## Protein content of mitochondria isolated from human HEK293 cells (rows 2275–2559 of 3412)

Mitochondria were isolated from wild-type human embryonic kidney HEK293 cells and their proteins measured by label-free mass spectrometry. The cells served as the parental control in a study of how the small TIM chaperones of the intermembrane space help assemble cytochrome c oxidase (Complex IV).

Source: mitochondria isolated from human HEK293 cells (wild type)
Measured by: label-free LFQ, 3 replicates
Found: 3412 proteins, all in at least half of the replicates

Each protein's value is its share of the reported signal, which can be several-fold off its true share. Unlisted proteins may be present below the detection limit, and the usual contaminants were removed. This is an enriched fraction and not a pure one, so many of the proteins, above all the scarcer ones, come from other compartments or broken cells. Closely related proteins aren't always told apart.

2275. VPS26A (Vacuolar protein sorting-associated protein 26A) [O75436]: 23 ppm
2276. ARMCX2 (Armadillo repeat-containing X-linked protein 2) [Q7L311]: 23 ppm
2277. MYL6B (Myosin light chain 6B) [P14649]: 23 ppm
2278. VEZT (Vezatin) [Q9HBM0]: 23 ppm
2279. DPYSL3 (Dihydropyrimidinase-related protein 3) [Q14195]: 22 ppm
2280. RAB3D (Ras-related protein Rab-3D) [O95716]: 22 ppm
2281. TUBB2A (Tubulin beta-2A chain) [Q13885]: 22 ppm
2282. SNX5 (Sorting nexin-5) [Q9Y5X3]: 22 ppm
2283. CMC4 (Cx9C motif-containing protein 4) [P56277]: 22 ppm
2284. ELOB (Elongin-B) [Q15370]: 22 ppm
2285. BTF3 (Transcription factor BTF3) [P20290]: 22 ppm
2286. FKBP14 (Peptidyl-prolyl cis-trans isomerase FKBP14) [Q9NWM8]: 22 ppm
2287. LAMA5 (Laminin subunit alpha-5) [O15230]: 22 ppm
2288. LPGAT1 (Acyl-CoA:lysophosphatidylglycerol acyltransferase 1) [Q92604]: 22 ppm
2289. TMEM115 (Transmembrane protein 115) [Q12893]: 22 ppm
2290. ISYNA1 (Inositol-3-phosphate synthase 1) [Q9NPH2]: 22 ppm
2291. TXNRD1 (Thioredoxin reductase 1, cytoplasmic) [Q16881]: 22 ppm
2292. SUOX (Sulfite oxidase, mitochondrial) [P51687]: 22 ppm
2293. EPN2 (Epsin-2) [O95208]: 22 ppm
2294. PRAF2 (PRA1 family protein 2) [O60831]: 22 ppm
2295. BCLAF1 (Bcl-2-associated transcription factor 1) [Q9NYF8]: 22 ppm
2296. GABARAPL2 (Gamma-aminobutyric acid receptor-associated protein-like 2) [P60520]: 22 ppm
2297. FASTKD1 (FAST kinase domain-containing protein 1, mitochondrial) [Q53R41]: 22 ppm
2298. PSMD11 (26S proteasome non-ATPase regulatory subunit 11) [O00231]: 22 ppm
2299. SAR1A (Small COPII coat GTPase SAR1A) [Q9NR31]: 22 ppm
2300. GGT7 (Glutathione hydrolase 7) [Q9UJ14]: 22 ppm
2301. EFHD2 (EF-hand domain-containing protein D2) [Q96C19]: 22 ppm
2302. SCAMP4 (Secretory carrier-associated membrane protein 4) [Q969E2]: 22 ppm
2303. DRG1 (Developmentally-regulated GTP-binding protein 1) [Q9Y295]: 22 ppm
2304. ABCA3 (Phospholipid-transporting ATPase ABCA3) [Q99758]: 22 ppm
2305. RETREG3 (Reticulophagy regulator 3) [Q86VR2]: 22 ppm
2306. CENPF (Centromere protein F) [P49454]: 22 ppm
2307. MRM1 (rRNA methyltransferase 1, mitochondrial) [Q6IN84]: 22 ppm
2308. CDCA3 (Cell division cycle-associated protein 3) [Q99618]: 22 ppm
2309. PTPRA (Receptor-type tyrosine-protein phosphatase alpha) [P18433]: 22 ppm
2310. PSMD3 (26S proteasome non-ATPase regulatory subunit 3) [O43242]: 22 ppm
2311. ISOC1 (Isochorismatase domain-containing protein 1) [Q96CN7]: 22 ppm
2312. SLC44A1 (Choline transporter-like protein 1) [Q8WWI5]: 22 ppm
2313. PFDN5 (Prefoldin subunit 5) [Q99471]: 22 ppm
2314. ARVCF (Splicing regulator ARVCF) [O00192]: 22 ppm
2315. CD320 (CD320 antigen) [Q9NPF0]: 22 ppm
2316. TSG101 (Tumor susceptibility gene 101 protein) [Q99816]: 22 ppm
2317. MROH8 (Protein MROH8) [Q9H579]: 22 ppm
2318. RAB12 (Ras-related protein Rab-12) [Q6IQ22]: 22 ppm
2319. MARK3 (MAP/microtubule affinity-regulating kinase 3) [P27448]: 22 ppm
2320. CPNE3 (Copine-3) [O75131]: 21 ppm
2321. EWSR1 (RNA-binding protein EWS) [Q01844]: 21 ppm
2322. SLC30A7 (Zinc transporter 7) [Q8NEW0]: 21 ppm
2323. PODXL2 (Podocalyxin-like protein 2) [Q9NZ53]: 21 ppm
2324. LASP1 (LIM and SH3 domain protein 1) [Q14847]: 21 ppm
2325. PSMC5 (26S proteasome regulatory subunit 8) [P62195]: 21 ppm
2326. PTPN9 (Tyrosine-protein phosphatase non-receptor type 9) [P43378]: 21 ppm
2327. MTERF4 (Transcription termination factor 4, mitochondrial) [Q7Z6M4]: 21 ppm, detected in 2 of 3
2328. POGLUT1 (Protein O-glucosyltransferase 1) [Q8NBL1]: 21 ppm
2329. ACAT2 (Acetyl-CoA acetyltransferase, cytosolic) [Q9BWD1]: 21 ppm
2330. CEP170 (Centrosomal protein of 170 kDa) [Q5SW79]: 21 ppm
2331. ARL15 (ADP-ribosylation factor-like protein 15) [Q9NXU5]: 21 ppm
2332. PKMYT1 (Membrane-associated tyrosine- and threonine-specific cdc2-inhibitory kinase) [Q99640]: 21 ppm
2333. GPAT3 (Glycerol-3-phosphate acyltransferase 3) [Q53EU6]: 21 ppm
2334. LRRC8E (Volume-regulated anion channel subunit LRRC8E) [Q6NSJ5]: 21 ppm
2335. CERS5 (Ceramide synthase 5) [Q8N5B7]: 21 ppm
2336. GPAA1 (GPI-anchor transamidase component GPAA1) [O43292]: 21 ppm
2337. SNX6 (Sorting nexin-6) [Q9UNH7]: 21 ppm
2338. ADAR (Double-stranded RNA-specific adenosine deaminase) [P55265]: 21 ppm
2339. DHRS3 (Short-chain dehydrogenase/reductase 3) [O75911]: 21 ppm
2340. LIAS (Lipoyl synthase, mitochondrial) [O43766]: 21 ppm
2341. TUBGCP2 (Gamma-tubulin complex component 2) [Q9BSJ2]: 21 ppm
2342. UGGT2 (UDP-glucose:glycoprotein glucosyltransferase 2) [Q9NYU1]: 21 ppm
2343. FUBP3 (Far upstream element-binding protein 3) [Q96I24]: 21 ppm
2344. REXO2 (Oligoribonuclease, mitochondrial) [Q9Y3B8]: 21 ppm
2345. FIS1 (Mitochondrial fission 1 protein) [Q9Y3D6]: 21 ppm
2346. ADAM17 (Disintegrin and metalloproteinase domain-containing protein 17) [P78536]: 21 ppm
2347. CEP131 (Centrosomal protein of 131 kDa) [Q9UPN4]: 21 ppm
2348. ANP32E (Acidic leucine-rich nuclear phosphoprotein 32 family member E) [Q9BTT0]: 21 ppm
2349. UMPS (Uridine 5'-monophosphate synthase) [P11172]: 21 ppm
2350. HUWE1 (E3 ubiquitin-protein ligase HUWE1) [Q7Z6Z7]: 21 ppm
2351. MMGT1 (ER membrane protein complex subunit 5) [Q8N4V1]: 21 ppm
2352. EPS15 (Epidermal growth factor receptor substrate 15) [P42566]: 21 ppm
2353. ALG9 (Alpha-1,2-mannosyltransferase ALG9) [Q9H6U8]: 20 ppm
2354. RBM14 (RNA-binding protein 14) [Q96PK6]: 20 ppm
2355. PSD3 (PH and SEC7 domain-containing protein 3) [Q9NYI0]: 20 ppm
2356. DPY19L3 (Protein C-mannosyl-transferase DPY19L3) [Q6ZPD9]: 20 ppm
2357. MARVELD2 (MARVEL domain-containing protein 2) [Q8N4S9]: 20 ppm
2358. AIP (AH receptor-interacting protein) [O00170]: 20 ppm
2359. HNRNPUL1 (Heterogeneous nuclear ribonucleoprotein U-like protein 1) [Q9BUJ2]: 20 ppm
2360. COLEC12 (Collectin-12) [Q5KU26]: 20 ppm
2361. PNPLA8 (Calcium-independent phospholipase A2-gamma) [Q9NP80]: 20 ppm
2362. NUP58 (Nucleoporin p58/p45) [Q9BVL2]: 20 ppm
2363. TXNDC17 (Thioredoxin domain-containing protein 17) [Q9BRA2]: 20 ppm
2364. MT-ND5 (NADH-ubiquinone oxidoreductase chain 5) [P03915]: 20 ppm
2365. BRK1 (Protein BRICK1) [Q8WUW1]: 20 ppm
2366. LONP2 (Lon protease homolog 2, peroxisomal) [Q86WA8]: 20 ppm
2367. MBOAT2 (Membrane-bound glycerophospholipid O-acyltransferase 2) [Q6ZWT7]: 20 ppm
2368. PAFAH1B1 (Platelet-activating factor acetylhydrolase IB subunit beta) [P43034]: 20 ppm
2369. TIMM17A (Mitochondrial import inner membrane translocase subunit Tim17-A) [Q99595]: 20 ppm
2370. HERC2 (E3 ubiquitin-protein ligase HERC2) [O95714]: 20 ppm
2371. DNAJC25/GNG10 (DnaJ homolog subfamily C member 25) [Q9H1X3]: 20 ppm
2372. ISCA2 (Iron-sulfur cluster assembly 2 homolog, mitochondrial) [Q86U28]: 20 ppm
2373. IGF2BP2 (Insulin-like growth factor 2 mRNA-binding protein 2) [Q9Y6M1]: 20 ppm
2374. CERS6 (Ceramide synthase 6) [Q6ZMG9]: 20 ppm, detected in 2 of 3
2375. GIGYF2 (GRB10-interacting GYF protein 2) [Q6Y7W6]: 20 ppm
2376. ADAM15 (Disintegrin and metalloproteinase domain-containing protein 15) [Q13444]: 20 ppm
2377. MCTS1 (Malignant T-cell-amplified sequence 1) [Q9ULC4]: 20 ppm
2378. LRRFIP1 (Leucine-rich repeat flightless-interacting protein 1) [Q32MZ4]: 20 ppm
2379. P3H4 (Endoplasmic reticulum protein SC65) [Q92791]: 20 ppm
2380. SPECC1 (Cytospin-B) [Q5M775]: 19 ppm
2381. TP53BP2 (Apoptosis-stimulating of p53 protein 2) [Q13625]: 19 ppm
2382. VANGL1 (Vang-like protein 1) [Q8TAA9]: 19 ppm
2383. CDK5RAP2 (CDK5 regulatory subunit-associated protein 2) [Q96SN8]: 19 ppm
2384. C2CD5 (C2 domain-containing protein 5) [Q86YS7]: 19 ppm
2385. LYPLA2 (Acyl-protein thioesterase 2) [O95372]: 19 ppm
2386. ARPC5 (Actin-related protein 2/3 complex subunit 5) [O15511]: 19 ppm
2387. PSMD7 (26S proteasome non-ATPase regulatory subunit 7) [P51665]: 19 ppm
2388. SERINC1 (Serine incorporator 1) [Q9NRX5]: 19 ppm
2389. GTF2F2 (General transcription factor IIF subunit 2) [P13984]: 19 ppm
2390. SMIM26 (Small integral membrane protein 26) [A0A096LP01]: 19 ppm
2391. LDLR (Low-density lipoprotein receptor) [P01130]: 19 ppm
2392. PTDSS2 (Phosphatidylserine synthase 2) [Q9BVG9]: 19 ppm
2393. FIBP (Acidic fibroblast growth factor intracellular-binding protein) [O43427]: 19 ppm
2394. TPM2 (Tropomyosin beta chain) [P07951]: 19 ppm
2395. PSMD12 (26S proteasome non-ATPase regulatory subunit 12) [O00232]: 19 ppm
2396. RSAD1 (Radical S-adenosyl methionine domain-containing protein 1, mitochondrial) [Q9HA92]: 19 ppm
2397. EXTL3 (Exostosin-like 3) [O43909]: 19 ppm
2398. IGSF8 (Immunoglobulin superfamily member 8) [Q969P0]: 19 ppm
2399. PSEN1 (Presenilin-1) [P49768]: 19 ppm
2400. CCNYL1 (Cyclin-Y-like protein 1) [Q8N7R7]: 19 ppm
2401. DPYSL5 (Dihydropyrimidinase-related protein 5) [Q9BPU6]: 19 ppm
2402. TOMM34 (Mitochondrial import receptor subunit TOM34) [Q15785]: 19 ppm
2403. ZC3H15 (Zinc finger CCCH domain-containing protein 15) [Q8WU90]: 19 ppm
2404. ATXN2 (Ataxin-2) [Q99700]: 19 ppm
2405. GDI1 (Rab GDP dissociation inhibitor alpha) [P31150]: 19 ppm
2406. CKS1B (Cyclin-dependent kinases regulatory subunit 1) [P61024]: 19 ppm
2407. ITGB5 (Integrin beta-5) [P18084]: 19 ppm
2408. BORCS5 (BLOC-1-related complex subunit 5) [Q969J3]: 19 ppm
2409. CUL3 (Cullin-3) [Q13618]: 19 ppm
2410. ITSN1 (Intersectin-1) [Q15811]: 19 ppm
2411. B3GLCT (Beta-1,3-glucosyltransferase) [Q6Y288]: 19 ppm, detected in 2 of 3
2412. CORO1B (Coronin-1B) [Q9BR76]: 19 ppm
2413. CA2 (Carbonic anhydrase 2) [P00918]: 19 ppm
2414. SYAP1 (Synapse-associated protein 1) [Q96A49]: 19 ppm
2415. PIP4P1 (Type 1 phosphatidylinositol 4,5-bisphosphate 4-phosphatase) [Q86T03]: 19 ppm
2416. VPS28 (Vacuolar protein sorting-associated protein 28 homolog) [Q9UK41]: 19 ppm
2417. TENM3 (Teneurin-3) [Q9P273]: 19 ppm
2418. PNKD (Probable thioesterase PNKD) [Q8N490]: 19 ppm
2419. NLRX1 (NLR family member X1) [Q86UT6]: 18 ppm
2420. DMAC1 (Distal membrane-arm assembly complex protein 1) [Q96GE9]: 18 ppm
2421. SF3A1 (Splicing factor 3A subunit 1) [Q15459]: 18 ppm
2422. ITM2B (Integral membrane protein 2B) [Q9Y287]: 18 ppm
2423. SUN1 (SUN domain-containing protein 1) [O94901]: 18 ppm
2424. OTUB1 (Ubiquitin thioesterase OTUB1) [Q96FW1]: 18 ppm
2425. RINT1 (RAD50-interacting protein 1) [Q6NUQ1]: 18 ppm
2426. PARD6B (Partitioning defective 6 homolog beta) [Q9BYG5]: 18 ppm
2427. MINK1 (Misshapen-like kinase 1) [Q8N4C8]: 18 ppm
2428. MTHFS (5-formyltetrahydrofolate cyclo-ligase) [P49914]: 18 ppm
2429. SUGT1 (Protein SGT1 homolog) [Q9Y2Z0]: 18 ppm
2430. MRPL52 (Large ribosomal subunit protein mL52) [Q86TS9]: 18 ppm
2431. IGSF3 (Immunoglobulin superfamily member 3) [O75054]: 18 ppm
2432. OSBPL11 (Oxysterol-binding protein-related protein 11) [Q9BXB4]: 18 ppm
2433. PPFIBP1 (Liprin-beta-1) [Q86W92]: 18 ppm
2434. OSBPL3 (Oxysterol-binding protein-related protein 3) [Q9H4L5]: 18 ppm
2435. PAFAH1B2 (Platelet-activating factor acetylhydrolase IB subunit alpha2) [P68402]: 18 ppm
2436. CUTA (Protein CutA) [O60888]: 18 ppm, detected in 2 of 3
2437. FAM98B (Protein FAM98B) [Q52LJ0]: 18 ppm
2438. NXF1 (Nuclear RNA export factor 1) [Q9UBU9]: 18 ppm
2439. BCAM (Basal cell adhesion molecule) [P50895]: 18 ppm
2440. NUP85 (Nuclear pore complex protein Nup85) [Q9BW27]: 18 ppm
2441. DNAJC2 (DnaJ homolog subfamily C member 2) [Q99543]: 18 ppm
2442. THG1L (Probable tRNA(His) guanylyltransferase) [Q9NWX6]: 18 ppm
2443. YRDC (Threonylcarbamoyl-AMP synthase) [Q86U90]: 18 ppm
2444. SMDT1 (Essential MCU regulator, mitochondrial) [Q9H4I9]: 18 ppm
2445. PLK1 (Serine/threonine-protein kinase PLK1) [P53350]: 18 ppm
2446. QTRT1 (Queuine tRNA-ribosyltransferase catalytic subunit 1) [Q9BXR0]: 18 ppm
2447. SNX9 (Sorting nexin-9) [Q9Y5X1]: 18 ppm
2448. SIRT5 (NAD-dependent protein deacylase sirtuin-5, mitochondrial) [Q9NXA8]: 18 ppm
2449. EHHADH (Peroxisomal bifunctional enzyme) [Q08426]: 18 ppm
2450. ENDOD1 (Endonuclease domain-containing 1 protein) [O94919]: 18 ppm
2451. RSU1 (Ras suppressor protein 1) [Q15404]: 18 ppm
2452. MACO1 (Macoilin) [Q8N5G2]: 17 ppm
2453. VPS33B (Vacuolar protein sorting-associated protein 33B) [Q9H267]: 17 ppm
2454. MYBBP1A (Myb-binding protein 1A) [Q9BQG0]: 17 ppm
2455. ARL3 (ADP-ribosylation factor-like protein 3) [P36405]: 17 ppm
2456. NEU1 (Sialidase-1) [Q99519]: 17 ppm
2457. NIT2 (Omega-amidase NIT2) [Q9NQR4]: 17 ppm
2458. AGPAT4 (1-acyl-sn-glycerol-3-phosphate acyltransferase delta) [Q9NRZ5]: 17 ppm
2459. PNPO (Pyridoxine-5'-phosphate oxidase) [Q9NVS9]: 17 ppm
2460. PPP3CA (Protein phosphatase 3 catalytic subunit alpha) [Q08209]: 17 ppm
2461. LYPLAL1 (Lysophospholipase-like protein 1) [Q5VWZ2]: 17 ppm
2462. CELSR2 (Cadherin EGF LAG seven-pass G-type receptor 2) [Q9HCU4]: 17 ppm
2463. CNN2 (Calponin-2) [Q99439]: 17 ppm
2464. ASIC1 (Acid-sensing ion channel 1) [P78348]: 17 ppm, detected in 2 of 3
2465. CDKN2A (Cyclin-dependent kinase inhibitor 2A) [P42771]: 17 ppm
2466. FXR1 (RNA-binding protein FXR1) [P51114]: 17 ppm
2467. STK24 (Serine/threonine-protein kinase 24) [Q9Y6E0]: 17 ppm
2468. ECPAS (Proteasome adapter and scaffold protein ECM29) [Q5VYK3]: 17 ppm
2469. KLC2 (Kinesin light chain 2) [Q9H0B6]: 17 ppm
2470. LRRFIP2 (Leucine-rich repeat flightless-interacting protein 2) [Q9Y608]: 17 ppm
2471. TPD52 (Tumor protein D52) [P55327]: 17 ppm
2472. SDHAF4 (Succinate dehydrogenase assembly factor 4, mitochondrial) [Q5VUM1]: 17 ppm
2473. CLUH (Clustered mitochondria protein homolog) [O75153]: 17 ppm
2474. ASXL3 (Putative Polycomb group protein ASXL3) [Q9C0F0]: 17 ppm
2475. MIEN1 (Migration and invasion enhancer 1) [Q9BRT3]: 17 ppm
2476. KIAA1671 (Uncharacterized protein KIAA1671) [Q9BY89]: 17 ppm
2477. ATRN (Attractin) [O75882]: 17 ppm
2478. USP14 (Ubiquitin carboxyl-terminal hydrolase 14) [P54578]: 17 ppm
2479. GALNT1 (Polypeptide N-acetylgalactosaminyltransferase 1) [Q10472]: 17 ppm
2480. LZTS2 (Leucine zipper putative tumor suppressor 2) [Q9BRK4]: 17 ppm
2481. PAK2 (Serine/threonine-protein kinase PAK 2) [Q13177]: 17 ppm
2482. PLCB1 (1-phosphatidylinositol 4,5-bisphosphate phosphodiesterase beta-1) [Q9NQ66]: 17 ppm
2483. CACHD1 (VWFA and cache domain-containing protein 1) [Q5VU97]: 17 ppm
2484. SSX2IP (Afadin- and alpha-actinin-binding protein) [Q9Y2D8]: 17 ppm
2485. FUNDC2 (FUN14 domain-containing protein 2) [Q9BWH2]: 17 ppm
2486. IL16 (Pro-interleukin-16) [Q14005]: 17 ppm, detected in 2 of 3
2487. PSMA3 (Proteasome subunit alpha type-3) [P25788]: 17 ppm
2488. PKN3 (Serine/threonine-protein kinase N3) [Q6P5Z2]: 17 ppm
2489. SEMA6A (Semaphorin-6A) [Q9H2E6]: 17 ppm
2490. OS9 (Protein OS-9) [Q13438]: 17 ppm
2491. ANGEL1 (Protein angel homolog 1) [Q9UNK9]: 17 ppm
2492. SKIC3 (Superkiller complex protein 3) [Q6PGP7]: 17 ppm
2493. GSTP1 (Glutathione S-transferase P) [P09211]: 16 ppm
2494. USE1 (Vesicle transport protein USE1) [Q9NZ43]: 16 ppm
2495. ANK2 (Ankyrin-2) [Q01484]: 16 ppm
2496. TYRO3 (Tyrosine-protein kinase receptor TYRO3) [Q06418]: 16 ppm
2497. NMT1 (Glycylpeptide N-tetradecanoyltransferase 1) [P30419]: 16 ppm
2498. UBA2 (SUMO-activating enzyme subunit 2) [Q9UBT2]: 16 ppm
2499. PLCD3 (1-phosphatidylinositol 4,5-bisphosphate phosphodiesterase delta-3) [Q8N3E9]: 16 ppm
2500. CNNM4 (Metal transporter CNNM4) [Q6P4Q7]: 16 ppm
2501. MAN1A2 (Mannosyl-oligosaccharide 1,2-alpha-mannosidase IB) [O60476]: 16 ppm
2502. SRSF6/SRSF4 (Serine/arginine-rich splicing factor 6) [Q13247]: 16 ppm
2503. MPC1 (Mitochondrial pyruvate carrier 1) [Q9Y5U8]: 16 ppm
2504. AP2S1 (AP-2 complex subunit sigma) [P53680]: 16 ppm
2505. SEC24A (Protein transport protein Sec24A) [O95486]: 16 ppm
2506. DDX19B/DDX19A (ATP-dependent RNA helicase DDX19B) [Q9UMR2]: 16 ppm, detected in 2 of 3
2507. PSMD13 (26S proteasome non-ATPase regulatory subunit 13) [Q9UNM6]: 16 ppm
2508. TMEM237 (Transmembrane protein 237) [Q96Q45]: 16 ppm
2509. HCFC1 (Host cell factor 1) [P51610]: 16 ppm
2510. GIT1 (ARF GTPase-activating protein GIT1) [Q9Y2X7]: 16 ppm
2511. GRK6 (G protein-coupled receptor kinase 6) [P43250]: 16 ppm
2512. AP3S1 (AP-3 complex subunit sigma-1) [Q92572]: 16 ppm
2513. COPB2 (Coatomer subunit beta') [P35606]: 16 ppm
2514. TXLNA (Alpha-taxilin) [P40222]: 16 ppm
2515. NT5C (5'(3')-deoxyribonucleotidase, cytosolic type) [Q8TCD5]: 16 ppm
2516. MICALL1 (MICAL-like protein 1) [Q8N3F8]: 16 ppm
2517. SVIP (Small VCP/p97-interacting protein) [Q8NHG7]: 16 ppm
2518. ACAD8 (Isobutyryl-CoA dehydrogenase, mitochondrial) [Q9UKU7]: 16 ppm
2519. PPM1L (Protein phosphatase 1L) [Q5SGD2]: 16 ppm
2520. ITPA (Inosine triphosphate pyrophosphatase) [Q9BY32]: 16 ppm
2521. MRM2 (rRNA methyltransferase 2, mitochondrial) [Q9UI43]: 16 ppm
2522. PSMD4 (26S proteasome non-ATPase regulatory subunit 4) [P55036]: 16 ppm, detected in 2 of 3
2523. CST3 (Cystatin-C) [P01034]: 16 ppm
2524. SCD5 (Stearoyl-CoA desaturase 5) [Q86SK9]: 16 ppm
2525. RALBP1 (RalA-binding protein 1) [Q15311]: 16 ppm
2526. SMARCA5 (SWI/SNF-related matrix-associated actin-dependent regulator of chromatin subfamily A member 5) [O60264]: 15 ppm
2527. XRCC1 (DNA repair protein XRCC1) [P18887]: 15 ppm
2528. MTG1 (Mitochondrial ribosome-associated GTPase 1) [Q9BT17]: 15 ppm
2529. TXNL1 (Thioredoxin-like protein 1) [O43396]: 15 ppm
2530. TSPO (Translocator protein) [P30536]: 15 ppm
2531. UCHL3 (Ubiquitin carboxyl-terminal hydrolase isozyme L3) [P15374]: 15 ppm
2532. TMEM38B (Trimeric intracellular cation channel type B) [Q9NVV0]: 15 ppm
2533. ROR2 (Tyrosine-protein kinase transmembrane receptor ROR2) [Q01974]: 15 ppm
2534. TAP1 (Antigen peptide transporter 1) [Q03518]: 15 ppm
2535. COPS2 (COP9 signalosome complex subunit 2) [P61201]: 15 ppm
2536. COL18A1 (Collagen alpha-1(XVIII) chain) [P39060]: 15 ppm
2537. EIF5 (Eukaryotic translation initiation factor 5) [P55010]: 15 ppm
2538. ASS1 (Argininosuccinate synthase) [P00966]: 15 ppm
2539. SEC24B (Protein transport protein Sec24B) [O95487]: 15 ppm
2540. BICD2 (Protein bicaudal D homolog 2) [Q8TD16]: 15 ppm
2541. FAM210B (Protein FAM210B, mitochondrial) [Q96KR6]: 15 ppm
2542. SLC38A9 (Neutral amino acid transporter 9) [Q8NBW4]: 15 ppm
2543. PNN (Pinin) [Q9H307]: 15 ppm
2544. EXOC6 (Exocyst complex component 6) [Q8TAG9]: 15 ppm
2545. EFNB3 (Ephrin-B3) [Q15768]: 15 ppm, detected in 2 of 3
2546. SNAP47 (Synaptosomal-associated protein 47) [Q5SQN1]: 15 ppm
2547. GHDC (GH3 domain-containing protein) [Q8N2G8]: 15 ppm
2548. PARS2 (Probable proline--tRNA ligase, mitochondrial) [Q7L3T8]: 15 ppm
2549. UGT8 (2-hydroxyacylsphingosine 1-beta-galactosyltransferase) [Q16880]: 15 ppm
2550. SF3B2 (Splicing factor 3B subunit 2) [Q13435]: 15 ppm
2551. RFC4 (Replication factor C subunit 4) [P35249]: 15 ppm
2552. RSL1D1 (Ribosomal L1 domain-containing protein 1) [O76021]: 15 ppm
2553. MTOR (Serine/threonine-protein kinase mTOR) [P42345]: 15 ppm
2554. BZW1 (eIF5-mimic protein 2) [Q7L1Q6]: 15 ppm
2555. NAGLU (Alpha-N-acetylglucosaminidase) [P54802]: 15 ppm
2556. ARFGAP1 (ADP-ribosylation factor GTPase-activating protein 1) [Q8N6T3]: 15 ppm
2557. DIP2C (Disco-interacting protein 2 homolog C) [Q9Y2E4]: 15 ppm
2558. KIF4A (Chromosome-associated kinesin KIF4A) [O95239]: 15 ppm
2559. AKR1A1 (Aldo-keto reductase family 1 member A1) [P14550]: 15 ppm